Title: Danio rerio ankmy2a, Ankyrin repeat and MYND domain-containing protein 2 [Q803N0]

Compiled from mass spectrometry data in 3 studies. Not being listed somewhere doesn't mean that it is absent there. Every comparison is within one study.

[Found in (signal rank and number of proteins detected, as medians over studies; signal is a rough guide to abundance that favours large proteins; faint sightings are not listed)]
sperm — rank 1200 of 4700 (1 study)
PAC2 cells — rank 1800 of 6400 (1 study)
larval trunk — rank 3900 of 6800 (1 study)